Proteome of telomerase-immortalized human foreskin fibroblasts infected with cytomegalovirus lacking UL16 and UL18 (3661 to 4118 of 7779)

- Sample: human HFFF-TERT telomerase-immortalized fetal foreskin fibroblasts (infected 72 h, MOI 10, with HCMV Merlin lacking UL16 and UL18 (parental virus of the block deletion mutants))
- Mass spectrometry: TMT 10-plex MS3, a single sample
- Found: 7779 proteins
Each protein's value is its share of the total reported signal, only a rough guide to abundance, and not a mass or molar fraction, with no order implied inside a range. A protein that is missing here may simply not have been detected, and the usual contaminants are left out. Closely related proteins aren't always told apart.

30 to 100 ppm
gene	description	matched species
AAR2	Protein AAR2 homolog	Homo sapiens
ABHD14B	Putative protein-lysine deacylase ABHD14B	Homo sapiens
ACOX3	Peroxisomal acyl-coenzyme A oxidase 3	Homo sapiens
ACP1	Low molecular weight phosphotyrosine protein phosphatase	Homo sapiens
ACY1	Aminoacylase-1	Homo sapiens
ADPRH	ADP-ribosylhydrolase ARH1	Homo sapiens
AEBP1	Adipocyte enhancer-binding protein 1	Homo sapiens
AFF1	AF4/FMR2 family member 1	Homo sapiens
AHCYL1	S-adenosylhomocysteine hydrolase-like protein 1	Homo sapiens
AMPH	Amphiphysin	Homo sapiens
ANKRD44	Serine/threonine-protein phosphatase 6 regulatory ankyrin repeat subunit B	Homo sapiens
ANKRD54	Ankyrin repeat domain-containing protein 54	Homo sapiens
APOL2	Apolipoprotein L2	Homo sapiens
ARHGEF10	Rho guanine nucleotide exchange factor 10	Homo sapiens
ARHGEF11	Rho guanine nucleotide exchange factor 11	Homo sapiens
ARHGEF5	Rho guanine nucleotide exchange factor 5	Homo sapiens
ARIH2	E3 ubiquitin-protein ligase ARIH2	Homo sapiens
AS3MT	Arsenite methyltransferase	Homo sapiens
ASCC2	Activating signal cointegrator 1 complex subunit 2	Homo sapiens
ATAD2	ATPase family AAA domain-containing protein 2	Homo sapiens
ATF6	Cyclic AMP-dependent transcription factor ATF-6 alpha	Homo sapiens
ATL2	Atlastin-2	Homo sapiens
ATP11B	Phospholipid-transporting ATPase IF	Homo sapiens
ATP1A4	Sodium/potassium-transporting ATPase subunit alpha-4	Homo sapiens
ATP1B1	Sodium/potassium-transporting ATPase subunit beta-1	Homo sapiens
ATP6V1F	V-type proton ATPase subunit F	Homo sapiens
AUP1	Lipid droplet-regulating VLDL assembly factor AUP1	Homo sapiens
B4GALT4	Beta-1,4-galactosyltransferase 4	Homo sapiens
BABAM2	BRISC and BRCA1-A complex member 2	Homo sapiens
BAHD1	Bromo adjacent homology domain-containing 1 protein	Homo sapiens
BBX	HMG box transcription factor BBX	Homo sapiens
BCAT2	Branched-chain-amino-acid aminotransferase, mitochondrial	Homo sapiens
BDH2	Dehydrogenase/reductase SDR family member 6	Homo sapiens
BOLA2	BolA-like protein 2	Homo sapiens
BRAF	Serine/threonine-protein kinase B-raf	Homo sapiens
BRD3	Bromodomain-containing protein 3	Homo sapiens
BTBD8	BTB/POZ domain-containing protein 8	Homo sapiens
C19orf53	Leydig cell tumor 10 kDa protein homolog	Homo sapiens
C2CD5	C2 domain-containing protein 5	Homo sapiens
C9orf78	Splicing factor C9orf78	Homo sapiens
CABIN1	Calcineurin-binding protein cabin-1	Homo sapiens
CACTIN	Splicing factor Cactin	Homo sapiens
CAPN7	Calpain-7	Homo sapiens
CARHSP1	Calcium-regulated heat-stable protein 1	Homo sapiens
CASK	Peripheral plasma membrane protein CASK	Homo sapiens
CASP6	Caspase-6	Homo sapiens
CBLB	E3 ubiquitin-protein ligase CBL-B	Homo sapiens
CCDC174	Coiled-coil domain-containing protein 174	Homo sapiens
CCDC25	Coiled-coil domain-containing protein 25	Homo sapiens
CCDC43	Coiled-coil domain-containing protein 43	Homo sapiens
CCDC91	Coiled-coil domain-containing protein 91	Homo sapiens
CCNH	Cyclin-H	Homo sapiens
CCNK	Cyclin-K	Homo sapiens
CCNT2	Cyclin-T2	Homo sapiens
CCZ1B	Vacuolar fusion protein CCZ1 homolog B	Homo sapiens
CDC26	Anaphase-promoting complex subunit CDC26	Homo sapiens
CDC42EP4	Cdc42 effector protein 4	Homo sapiens
CDK1	Cyclin-dependent kinase 1	Homo sapiens
CDK2	Cyclin-dependent kinase 2	Homo sapiens
CDK5RAP1	Mitochondrial tRNA methylthiotransferase CDK5RAP1	Homo sapiens
CEP250	Centrosome-associated protein CEP250	Homo sapiens
CEP43	Centrosomal protein 43	Homo sapiens
CETN2	Centrin-2	Homo sapiens
CHCHD1	Small ribosomal subunit protein mS37	Homo sapiens
CHD8	Chromodomain-helicase-DNA-binding protein 8	Homo sapiens
CHMP4C	Charged multivesicular body protein 4c	Homo sapiens
CIC	Protein capicua homolog	Homo sapiens
CIP2A	Protein CIP2A	Homo sapiens
CKM	Creatine kinase M-type	Homo sapiens
CLCN7	H(+)/Cl(-) exchange transporter 7	Homo sapiens
CLSPN	Claspin	Homo sapiens
CNOT8	CCR4-NOT transcription complex subunit 8	Homo sapiens
CNPY4	Protein canopy homolog 4	Homo sapiens
COA3	Cytochrome c oxidase assembly factor 3 homolog, mitochondrial	Homo sapiens
COA6	Cytochrome c oxidase assembly factor 6 homolog	Homo sapiens
COL14A1	Collagen alpha-1(XIV) chain	Homo sapiens
COMMD10	COMM domain-containing protein 10	Homo sapiens
COMMD3	COMM domain-containing protein 3	Homo sapiens
COMMD5	COMM domain-containing protein 5	Homo sapiens
COX6B1	Cytochrome c oxidase subunit 6B1	Homo sapiens
COX7C	Cytochrome c oxidase subunit 7C, mitochondrial	Homo sapiens
CPEB4	Cytoplasmic polyadenylation element-binding protein 4	Homo sapiens
CPSF4	Cleavage and polyadenylation specificity factor subunit 4	Homo sapiens
CRIP1	Cysteine-rich protein 1	Homo sapiens
CRLF3	Cytokine receptor-like factor 3	Homo sapiens
CROT	Peroxisomal carnitine O-octanoyltransferase	Homo sapiens
CTBP1	C-terminal-binding protein 1	Homo sapiens
CTNNAL1	Alpha-catulin	Homo sapiens
CTSL	Procathepsin L	Homo sapiens
CTSV	Cathepsin L2	Homo sapiens
CYB5A	Cytochrome b5	Homo sapiens
CYP27A1	Sterol 26-hydroxylase, mitochondrial	Homo sapiens
D2HGDH	D-2-hydroxyglutarate dehydrogenase, mitochondrial	Homo sapiens
DAG1	Dystroglycan 1	Homo sapiens
DAGLB	Diacylglycerol lipase-beta	Homo sapiens
DCN	Decorin	Homo sapiens
DDX51	ATP-dependent RNA helicase DDX51	Homo sapiens
DENND5B	DENN domain-containing protein 5B	Homo sapiens
DHRS1	Dehydrogenase/reductase SDR family member 1	Homo sapiens
DHX57	Putative ATP-dependent RNA helicase DHX57	Homo sapiens
DLGAP5	Disks large-associated protein 5	Homo sapiens
DMD	Dystrophin	Homo sapiens
DNAJB2	DnaJ homolog subfamily B member 2	Homo sapiens
DNAJC17	DnaJ homolog subfamily C member 17	Homo sapiens
DNAJC19	Mitochondrial import inner membrane translocase subunit TIM14	Homo sapiens
DNASE2	Deoxyribonuclease-2-alpha	Homo sapiens
DNM1	Dynamin-1	Homo sapiens
DTD1	D-aminoacyl-tRNA deacylase 1	Homo sapiens
DTNBP1	Dysbindin	Homo sapiens
DVL2	Segment polarity protein dishevelled homolog DVL-2	Homo sapiens
DYNLL2	Dynein light chain 2, cytoplasmic	Homo sapiens
EARS2	Nondiscriminating glutamyl-tRNA synthetase EARS2, mitochondrial	Homo sapiens
ECT2	Protein ECT2	Homo sapiens
EGFR	Epidermal growth factor receptor	Homo sapiens
ELP2	Elongator complex protein 2	Homo sapiens
ELP4	Elongator complex protein 4	Homo sapiens
EMC2	ER membrane protein complex subunit 2	Homo sapiens
EMC7	Endoplasmic reticulum membrane protein complex subunit 7	Homo sapiens
EMILIN2	EMILIN-2	Homo sapiens
EMSY	BRCA2-interacting transcriptional repressor EMSY	Homo sapiens
EPN2	Epsin-2	Homo sapiens
EVI5	Ecotropic viral integration site 5 protein homolog	Homo sapiens
EXOSC1	Exosome complex component CSL4	Homo sapiens
EXOSC3	Exosome complex component RRP40	Homo sapiens
EXOSC9	Exosome complex component RRP45	Homo sapiens
F11R	Junctional adhesion molecule A	Homo sapiens
FAM107B	Protein FAM107B	Homo sapiens
FAM162A	Protein FAM162A	Homo sapiens
FAM210A	Protein FAM210A	Homo sapiens
FAS	Tumor necrosis factor receptor superfamily member 6	Homo sapiens
FBLL1	RNA 2'-O-methyltransferase FBLL1	Homo sapiens
FBXL20	F-box/LRR-repeat protein 20	Homo sapiens
FER	Tyrosine-protein kinase Fer	Homo sapiens
FLAD1	FAD synthase	Homo sapiens
FMNL1	Formin-like protein 1	Homo sapiens
FMNL2	Formin-like protein 2	Homo sapiens
FN3KRP	Ketosamine-3-kinase	Homo sapiens
FNIP1	Folliculin-interacting protein 1	Homo sapiens
FOSL2	Fos-related antigen 2	Homo sapiens
FPGS	Folylpolyglutamate synthase, mitochondrial	Homo sapiens
FRG1	Protein FRG1	Homo sapiens
FSTL1	Follistatin-related protein 1	Homo sapiens
FUT8	Alpha-(1,6)-fucosyltransferase	Homo sapiens
GABPA	GA-binding protein alpha chain	Homo sapiens
GALNT6	Polypeptide N-acetylgalactosaminyltransferase 6	Homo sapiens
GCDH	Glutaryl-CoA dehydrogenase, mitochondrial	Homo sapiens
GDAP2	Ganglioside-induced differentiation-associated protein 2	Homo sapiens
GGCX	Vitamin K-dependent gamma-carboxylase	Homo sapiens
GIGYF1	GRB10-interacting GYF protein 1	Homo sapiens
GON7	EKC/KEOPS complex subunit GON7	Homo sapiens
GPSM1	G-protein-signaling modulator 1	Homo sapiens
GPX7	Glutathione peroxidase 7	Homo sapiens
GPX8	Probable glutathione peroxidase 8	Homo sapiens
GRPEL2	GrpE protein homolog 2, mitochondrial	Homo sapiens
H1-3	Histone H1.3	Homo sapiens
HACD3	Very-long-chain (3R)-3-hydroxyacyl-CoA dehydratase 3	Homo sapiens
HACL1	2-hydroxyacyl-CoA lyase 1	Homo sapiens
HAX1	HCLS1-associated protein X-1	Homo sapiens
HDGFL3	Hepatoma-derived growth factor-related protein 3	Homo sapiens
HIF1AN	Hypoxia-inducible factor 1-alpha inhibitor	Homo sapiens
HMGN3	High mobility group nucleosome-binding domain-containing protein 3	Homo sapiens
HPF1	Histone PARylation factor 1	Homo sapiens
HRAS	GTPase HRas	Homo sapiens
HSD17B11	Estradiol 17-beta-dehydrogenase 11	Homo sapiens
HYPK	Huntingtin-interacting protein K	Homo sapiens
IFT74	Intraflagellar transport protein 74 homolog	Homo sapiens
IGFBP3	Insulin-like growth factor-binding protein 3	Homo sapiens
IGFBP7	Insulin-like growth factor-binding protein 7	Homo sapiens
IMPACT	Protein IMPACT	Homo sapiens
INO80	Chromatin-remodeling ATPase INO80	Homo sapiens
INPP5K	Inositol polyphosphate 5-phosphatase K	Homo sapiens
INTS14	Integrator complex subunit 14	Homo sapiens
INTS3	Integrator complex subunit 3	Homo sapiens
IREB2	Iron-responsive element-binding protein 2	Homo sapiens
IRF2BPL	Probable E3 ubiquitin-protein ligase IRF2BPL	Homo sapiens
IVNS1ABP	Influenza virus NS1A-binding protein	Homo sapiens
KANK1	KN motif and ankyrin repeat domain-containing protein 1	Homo sapiens
KCTD10	BTB/POZ domain-containing adapter for CUL3-mediated RhoA degradation protein 3	Homo sapiens
KGD4	Alpha-ketoglutarate dehydrogenase component 4	Homo sapiens
KIAA1143	Uncharacterized protein KIAA1143	Homo sapiens
KIDINS220	Kinase D-interacting substrate of 220 kDa	Homo sapiens
KIF21A	Kinesin-like protein KIF21A	Homo sapiens
KIN	DNA/RNA-binding protein KIN17	Homo sapiens
KLHL7	Kelch-like protein 7	Homo sapiens
KMT2A	Histone-lysine N-methyltransferase 2A	Homo sapiens
KTI12	Protein KTI12 homolog	Homo sapiens
LANCL1	Glutathione S-transferase LANCL1	Homo sapiens
LCLAT1	Lysocardiolipin acyltransferase 1	Homo sapiens
LDLRAP1	Low density lipoprotein receptor adapter protein 1	Homo sapiens
LIG1	DNA ligase 1	Homo sapiens
LIMD1	LIM domain-containing protein 1	Homo sapiens
LPCAT2	Lysophosphatidylcholine acyltransferase 2	Homo sapiens
LSM14B	Protein LSM14 homolog B	Homo sapiens
LTBP4	Latent-transforming growth factor beta-binding protein 4	Homo sapiens
LXN	Latexin	Homo sapiens
LZTS2	Leucine zipper putative tumor suppressor 2	Homo sapiens
MAIP1	m-AAA protease-interacting protein 1, mitochondrial	Homo sapiens
MAP3K20	Mitogen-activated protein kinase kinase kinase 20	Homo sapiens
MAP3K5	Mitogen-activated protein kinase kinase kinase 5	Homo sapiens
MAP4K5	Mitogen-activated protein kinase kinase kinase kinase 5	Homo sapiens
MAPK14	Mitogen-activated protein kinase 14	Homo sapiens
MAPKAP1	Target of rapamycin complex 2 subunit MAPKAP1	Homo sapiens
MBD1	Methyl-CpG-binding domain protein 1	Homo sapiens
MBD3	Methyl-CpG-binding domain protein 3	Homo sapiens
MCRS1	Microspherule protein 1	Homo sapiens
MCUR1	Mitochondrial calcium uniporter regulator 1	Homo sapiens
MED15	Mediator of RNA polymerase II transcription subunit 15	Homo sapiens
MED29	Mediator of RNA polymerase II transcription subunit 29	Homo sapiens
MED8	Mediator of RNA polymerase II transcription subunit 8	Homo sapiens
METTL14	N(6)-adenosine-methyltransferase non-catalytic subunit METTL14	Homo sapiens
METTL26	Methyltransferase-like 26	Homo sapiens
METTL3	N(6)-adenosine-methyltransferase catalytic subunit METTL3	Homo sapiens
MFF	Mitochondrial fission factor	Homo sapiens
Mgu	Uroporphyrinogen-III synthase	Homo sapiens
MIB1	E3 ubiquitin-protein ligase MIB1	Homo sapiens
MICAL2	[F-actin]-monooxygenase MICAL2	Homo sapiens
MICALL2	MICAL-like protein 2	Homo sapiens
MKRN2	E3 ubiquitin-protein ligase makorin-2	Homo sapiens
MLLT1	Protein ENL	Homo sapiens
MLYCD	Malonyl-CoA decarboxylase, mitochondrial	Homo sapiens
MMAB	Corrinoid adenosyltransferase MMAB	Homo sapiens
MMP14	Matrix metalloproteinase-14	Homo sapiens
MMP2	72 kDa type IV collagenase	Homo sapiens
MRM1	rRNA methyltransferase 1, mitochondrial	Homo sapiens
MROH1	Maestro heat-like repeat-containing protein family member 1	Homo sapiens
MRPL10	Large ribosomal subunit protein uL10m	Homo sapiens
MRPL38	Large ribosomal subunit protein mL38	Homo sapiens
MRPL40	Large ribosomal subunit protein mL40	Homo sapiens
MRPL57	Large ribosomal subunit protein mL63	Homo sapiens
MRPS11	Small ribosomal subunit protein uS11m	Homo sapiens
MRPS16	Small ribosomal subunit protein bS16m	Homo sapiens
MRPS2	Small ribosomal subunit protein uS2m	Homo sapiens
MRPS26	Small ribosomal subunit protein mS26	Homo sapiens
MRPS6	Small ribosomal subunit protein bS6m	Homo sapiens
MTG1	Mitochondrial ribosome-associated GTPase 1	Homo sapiens
MTMR9	Myotubularin-related protein 9	Homo sapiens
MTX2	Metaxin-2	Homo sapiens
MXRA7	Matrix-remodeling-associated protein 7	Homo sapiens
MYCBP	c-Myc-binding protein	Homo sapiens
MYEF2	Myelin expression factor 2	Homo sapiens
N4BP1	NEDD4-binding protein 1	Homo sapiens
NAA16	N-alpha-acetyltransferase 16, NatA auxiliary subunit	Homo sapiens
NAA35	N-alpha-acetyltransferase 35, NatC auxiliary subunit	Homo sapiens
NARF	Nuclear prelamin A recognition factor	Homo sapiens
NAXD	ATP-dependent (S)-NAD(P)H-hydrate dehydratase	Homo sapiens
NBEA	Neurobeachin	Homo sapiens
NCAPH	Condensin complex subunit 2	Homo sapiens
NCBP2	Nuclear cap-binding protein subunit 2	Homo sapiens
NDUFB9	NADH dehydrogenase [ubiquinone] 1 beta subcomplex subunit 9	Homo sapiens
NDUFS4	NADH dehydrogenase [ubiquinone] iron-sulfur protein 4, mitochondrial	Homo sapiens
NEDD1	Protein NEDD1	Homo sapiens
NEK1	Serine/threonine-protein kinase Nek1	Homo sapiens
NFRKB	Nuclear factor related to kappa-B-binding protein	Homo sapiens
NFX1	Transcriptional repressor NF-X1	Homo sapiens
NHP2	H/ACA ribonucleoprotein complex subunit 2	Homo sapiens
NHSL1	NHS-like protein 1	Homo sapiens
NIP7	60S ribosome subunit biogenesis protein NIP7 homolog	Homo sapiens
NME7	Nucleoside diphosphate kinase homolog 7	Homo sapiens
NMI	N-myc-interactor	Homo sapiens
NOA1	Nitric oxide-associated protein 1	Homo sapiens
NOM1	Nucleolar MIF4G domain-containing protein 1	Homo sapiens
NOP9	Nucleolar protein 9	Homo sapiens
NRAS	GTPase NRas	Homo sapiens
NRDE2	Nuclear exosome regulator NRDE2	Homo sapiens
NSA2	Ribosome biogenesis protein NSA2 homolog	Homo sapiens
NSMAF	Protein FAN	Homo sapiens
NSMCE3	Non-structural maintenance of chromosomes element 3 homolog	Homo sapiens
NTMT1	N-terminal Xaa-Pro-Lys N-methyltransferase 1	Homo sapiens
NUDT2	Bis(5'-nucleosyl)-tetraphosphatase [asymmetrical]	Homo sapiens
NUP35	Nucleoporin NUP35	Homo sapiens
NUP42	Nucleoporin NUP42	Homo sapiens
NVL	Nuclear valosin-containing protein-like	Homo sapiens
ORC2	Origin recognition complex subunit 2	Homo sapiens
OSBPL11	Oxysterol-binding protein-related protein 11	Homo sapiens
OSGEP	tRNA N6-adenosine threonylcarbamoyltransferase	Homo sapiens
OSTC	Oligosaccharyltransferase complex subunit OSTC	Homo sapiens
OSTF1	Osteoclast-stimulating factor 1	Homo sapiens
PAAF1	Proteasomal ATPase-associated factor 1	Homo sapiens
PAK4	Serine/threonine-protein kinase PAK 4	Homo sapiens
PALS1	Protein PALS1	Homo sapiens
PALS2	Protein PALS2	Homo sapiens
PCTP	Phosphatidylcholine transfer protein	Homo sapiens
PCYT1B	Choline-phosphate cytidylyltransferase B	Homo sapiens
PCYT2	Ethanolamine-phosphate cytidylyltransferase	Homo sapiens
PDCL	Phosducin-like protein	Homo sapiens
PEX19	Peroxisomal biogenesis factor 19	Homo sapiens
PEX3	Peroxisomal biogenesis factor 3	Homo sapiens
PHF2	Lysine-specific demethylase PHF2	Homo sapiens
PHYKPL	5-phosphohydroxy-L-lysine phospho-lyase	Homo sapiens
PIK3CB	Phosphatidylinositol 4,5-bisphosphate 3-kinase catalytic subunit beta isoform	Homo sapiens
PINX1	PIN2/TERF1-interacting telomerase inhibitor 1	Homo sapiens
PIP4K2A	Phosphatidylinositol 5-phosphate 4-kinase type-2 alpha	Homo sapiens
PKD2	Polycystin-2	Homo sapiens
PLEKHM2	Pleckstrin homology domain-containing family M member 2	Homo sapiens
PM20D2	Xaa-Arg dipeptidase	Homo sapiens
PNISR	Arginine/serine-rich protein PNISR	Homo sapiens
PNMA2	Paraneoplastic antigen Ma2	Homo sapiens
POGLUT2	Protein O-glucosyltransferase 2	Homo sapiens
POLD2	DNA polymerase delta subunit 2	Homo sapiens
POLR2C	DNA-directed RNA polymerase II subunit RPB3	Homo sapiens
POLR2G	DNA-directed RNA polymerase II subunit RPB7	Homo sapiens
POLR3F	DNA-directed RNA polymerase III subunit RPC6	Homo sapiens
PON2	Serum paraoxonase/arylesterase 2	Homo sapiens
POSTN	Periostin	Homo sapiens
PPM1A	Protein phosphatase 1A	Homo sapiens
PPP1CB	Serine/threonine-protein phosphatase PP1-beta catalytic subunit	Homo sapiens
PPP1R26	Protein phosphatase 1 regulatory subunit 26	Homo sapiens
PPP2R3A	Serine/threonine-protein phosphatase 2A regulatory subunit B'' subunit alpha	Homo sapiens
PPP2R5E	Serine/threonine-protein phosphatase 2A 56 kDa regulatory subunit epsilon isoform	Homo sapiens
PPP3CB	Serine/threonine-protein phosphatase 2B catalytic subunit beta isoform	Homo sapiens
PPP3R1	Calcineurin subunit B type 1	Homo sapiens
PPP4R3B	Serine/threonine-protein phosphatase 4 regulatory subunit 3B	Homo sapiens
PPP6R2	Serine/threonine-protein phosphatase 6 regulatory subunit 2	Homo sapiens
PRIM1	DNA primase small subunit	Homo sapiens
PRKAA2	5'-AMP-activated protein kinase catalytic subunit alpha-2	Homo sapiens
PRKCE	Protein kinase C epsilon type	Homo sapiens
PRPSAP2	Phosphoribosyl pyrophosphate synthase-associated protein 2	Homo sapiens
PRSS23	Serine protease 23	Homo sapiens
PSMF1	Proteasome inhibitor PI31 subunit	Homo sapiens
PTER	N-acetyltaurine hydrolase	Homo sapiens
PTS	6-pyruvoyl tetrahydrobiopterin synthase	Homo sapiens
PTTG1IP	Pituitary tumor-transforming gene 1 protein-interacting protein	Homo sapiens
QRSL1	Glutamyl-tRNA(Gln) amidotransferase subunit A, mitochondrial	Homo sapiens
QTRT2	Queuine tRNA-ribosyltransferase accessory subunit 2	Homo sapiens
R3HCC1	R3H and coiled-coil domain-containing protein 1	Homo sapiens
R3HCC1L	Coiled-coil domain-containing protein R3HCC1L	Homo sapiens
R3HDM1	R3H domain-containing protein 1	Homo sapiens
RAB21	Ras-related protein Rab-21	Homo sapiens
RAB27A	Ras-related protein Rab-27A	Homo sapiens
RAB2A	Ras-related protein Rab-2A	Homo sapiens
RAB31	Ras-related protein Rab-31	Homo sapiens
RABL6	Rab-like protein 6	Homo sapiens
RALGAPB	Ral GTPase-activating protein subunit beta	Homo sapiens
RAPGEF1	Rap guanine nucleotide exchange factor 1	Homo sapiens
RAPGEF6	Rap guanine nucleotide exchange factor 6	Homo sapiens
RAVER1	Ribonucleoprotein PTB-binding 1	Homo sapiens
RBCK1	RanBP-type and C3HC4-type zinc finger-containing protein 1	Homo sapiens
RBSN	Rabenosyn-5	Homo sapiens
RBX1	E3 ubiquitin-protein ligase RBX1	Homo sapiens
RCHY1	RING finger and CHY zinc finger domain-containing protein 1	Homo sapiens
RECQL5	ATP-dependent DNA helicase Q5	Homo sapiens
REL	Proto-oncogene c-Rel	Homo sapiens
RFC2	Replication factor C subunit 2	Homo sapiens
RHOJ	Rho-related GTP-binding protein RhoJ	Homo sapiens
RHOT2	Mitochondrial Rho GTPase 2	Homo sapiens
RIOK2	Serine/threonine-protein kinase RIO2	Homo sapiens
RL11	Membrane glycoprotein RL11	Human cytomegalovirus
RNASEH2A	Ribonuclease H2 subunit A	Homo sapiens
RNPS1	RNA-binding protein with serine-rich domain 1	Homo sapiens
RPA2	Replication protein A 32 kDa subunit	Homo sapiens
RPLP1	Large ribosomal subunit protein P1	Homo sapiens
RRAGC	Ras-related GTP-binding protein C	Homo sapiens
RSRC2	Arginine/serine-rich coiled-coil protein 2	Homo sapiens
RTN4IP1	NAD(P)H oxidoreductase RTN4IP1, mitochondrial	Homo sapiens
SAAL1	Protein SAAL1	Homo sapiens
SAMD9L	Sterile alpha motif domain-containing protein 9-like	Homo sapiens
SAMHD1	Deoxynucleoside triphosphate triphosphohydrolase SAMHD1	Homo sapiens
SBF1	Myotubularin-related protein 5	Homo sapiens
SCFD2	Sec1 family domain-containing protein 2	Homo sapiens
SCLY	Selenocysteine lyase	Homo sapiens
SEC11A	Signal peptidase complex catalytic subunit SEC11A	Homo sapiens
SERGEF	Secretion-regulating guanine nucleotide exchange factor	Homo sapiens
SERPINB9	Serpin B9	Homo sapiens
SESTD1	SEC14 domain and spectrin repeat-containing protein 1	Homo sapiens
SETD2	Histone-lysine N-methyltransferase SETD2	Homo sapiens
SETD7	Histone-lysine N-methyltransferase SETD7	Homo sapiens
SFN	14-3-3 protein sigma	Homo sapiens
SGTB	Small glutamine-rich tetratricopeptide repeat-containing protein beta	Homo sapiens
SH3BP1	SH3 domain-binding protein 1	Homo sapiens
SHMT1	Serine hydroxymethyltransferase, cytosolic	Homo sapiens
SLC12A6	Solute carrier family 12 member 6	Homo sapiens
SLC1A5	Neutral amino acid transporter B(0)	Homo sapiens
SLC25A22	Mitochondrial glutamate carrier 1	Homo sapiens
SLC2A1	Solute carrier family 2, facilitated glucose transporter member 1	Homo sapiens
SLC35B2	Adenosine 3'-phospho 5'-phosphosulfate transporter 1	Homo sapiens
SLC4A2	Anion exchange protein 2	Homo sapiens
SLC4A7	Sodium bicarbonate cotransporter 3	Homo sapiens
SLC7A5	Large neutral amino acids transporter small subunit 1	Homo sapiens
SMARCB1	SWI/SNF-related matrix-associated actin-dependent regulator of chromatin subfamily B member 1	Homo sapiens
SMARCD1	SWI/SNF-related matrix-associated actin-dependent regulator of chromatin subfamily D member 1	Homo sapiens
SMN1	Survival motor neuron protein	Homo sapiens
SNF8	Vacuolar-sorting protein SNF8	Homo sapiens
SNRPE	Small nuclear ribonucleoprotein E	Homo sapiens
SNX7	Sorting nexin-7	Homo sapiens
SPTY2D1	Protein SPT2 homolog	Homo sapiens
SRBD1	S1 RNA-binding domain-containing protein 1	Homo sapiens
SRR	Serine racemase	Homo sapiens
SSR4	Translocon-associated protein subunit delta	Homo sapiens
STBD1	Starch-binding domain-containing protein 1	Homo sapiens
STEEP1	STING ER exit protein	Homo sapiens
STK38L	Serine/threonine-protein kinase 38-like	Homo sapiens
STXBP5	Syntaxin-binding protein 5	Homo sapiens
SUZ12	Polycomb protein SUZ12	Homo sapiens
TACC3	Transforming acidic coiled-coil-containing protein 3	Homo sapiens
TANC2	Protein TANC2	Homo sapiens
TANK	TRAF family member-associated NF-kappa-B activator	Homo sapiens
TAP1	Antigen peptide transporter 1	Homo sapiens
TAPT1	Transmembrane anterior posterior transformation protein 1 homolog	Homo sapiens
TBC1D2B	TBC1 domain family member 2B	Homo sapiens
TBC1D7	TBC1 domain family member 7	Homo sapiens
TCF25	Ribosome quality control complex subunit TCF25	Homo sapiens
TECR	Very-long-chain enoyl-CoA reductase	Homo sapiens
TELO2	Telomere length regulation protein TEL2 homolog	Homo sapiens
TEP1	Telomerase protein component 1	Homo sapiens
TEX30	Testis-expressed protein 30	Homo sapiens
TGFB1	Transforming growth factor beta-1 proprotein	Homo sapiens
THY1	Thy-1 membrane glycoprotein	Homo sapiens
TIA1	Cytotoxic granule associated RNA binding protein TIA1	Homo sapiens
TIMM8A	Mitochondrial import inner membrane translocase subunit Tim8 A	Homo sapiens
TLK1	Serine/threonine-protein kinase tousled-like 1	Homo sapiens
TMA7	Translation machinery-associated protein 7	Homo sapiens
TMCO1	Calcium load-activated calcium channel	Homo sapiens
TMEM109	Voltage-gated monoatomic cation channel TMEM109	Homo sapiens
TMEM209	Transmembrane protein 209	Homo sapiens
TOMM22	Mitochondrial import receptor subunit TOM22 homolog	Homo sapiens
TOP3B	DNA topoisomerase 3-beta-1	Homo sapiens
TRA2A	Transformer-2 protein homolog alpha	Homo sapiens
TRAF2	TNF receptor-associated factor 2	Homo sapiens
TRAFD1	TRAF-type zinc finger domain-containing protein 1	Homo sapiens
TRAPPC13	Trafficking protein particle complex subunit 13	Homo sapiens
TRAPPC3	Trafficking protein particle complex subunit 3	Homo sapiens
TRAPPC5	Trafficking protein particle complex subunit 5	Homo sapiens
TRIM2	Tripartite motif-containing protein 2	Homo sapiens
TRMT112	Multifunctional methyltransferase subunit TRM112-like protein	Homo sapiens
TTC13	Tetratricopeptide repeat protein 13	Homo sapiens
TTC39C	Tetratricopeptide repeat protein 39C	Homo sapiens
TTC9C	Tetratricopeptide repeat protein 9C	Homo sapiens
TTN	Titin	Homo sapiens
TTPAL	Alpha-tocopherol transfer protein-like	Homo sapiens
TXN2	Thioredoxin, mitochondrial	Homo sapiens
TXNL4A	Thioredoxin-like protein 4A	Homo sapiens
UBA5	Ubiquitin-like modifier-activating enzyme 5	Homo sapiens
UBE2S	Ubiquitin-conjugating enzyme E2 S	Homo sapiens
UBN1	Ubinuclein-1	Homo sapiens
UBQLN4	Ubiquilin-4	Homo sapiens
UEVLD	Ubiquitin-conjugating enzyme E2 variant 3	Homo sapiens
UFSP2	Ufm1-specific protease 2	Homo sapiens
UHRF1	E3 ubiquitin-protein ligase UHRF1	Homo sapiens
UL147	Putative viral CXC chemokine 2	Human cytomegalovirus
UL49	Protein UL49	Human cytomegalovirus
UQCC2	Ubiquinol-cytochrome c reductase complex assembly factor 2	Homo sapiens
UQCRQ	Cytochrome b-c1 complex subunit 8	Homo sapiens
URB1	Nucleolar pre-ribosomal-associated protein 1	Homo sapiens
USP36	Ubiquitin carboxyl-terminal hydrolase 36	Homo sapiens
WASF1	Actin-binding protein WASF1	Homo sapiens
WASHC2C	WASH complex subunit 2C	Homo sapiens
WBP2	WW domain-binding protein 2	Homo sapiens
WDR74	WD repeat-containing protein 74	Homo sapiens
WDR77	Methylosome protein WDR77	Homo sapiens
WDR91	WD repeat-containing protein 91	Homo sapiens
YIPF5	Protein YIPF5	Homo sapiens
YOD1	Ubiquitin thioesterase OTU1	Homo sapiens
ZFYVE26	Zinc finger FYVE domain-containing protein 26	Homo sapiens
ZGPAT	Zinc finger CCCH-type with G patch domain-containing protein	Homo sapiens
ZMYM4	Zinc finger MYM-type protein 4	Homo sapiens
ZNF281	Zinc finger protein 281	Homo sapiens
ZNF512	Zinc finger protein 512	Homo sapiens
ZNHIT6	Box C/D snoRNA protein 1	Homo sapiens